## SRSF protein kinase 1 (SRPK1) in Bos taurus

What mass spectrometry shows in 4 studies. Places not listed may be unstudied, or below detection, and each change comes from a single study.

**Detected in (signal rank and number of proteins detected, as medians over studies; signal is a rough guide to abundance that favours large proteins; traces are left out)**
• 4-6 cell embryo  no. 1100 of 1600 (1 study)
• MDBK cells  no. 1900 of 3100 (1 study)
• granulosa cells  no. 2200 of 4100 (1 study)
• MDBK cells (Bos taurus with Caprine alphaherpesvirus 1)  no. 2000 of 3100 (1 study)
• kidney  no. 3600 of 5200 (1 study)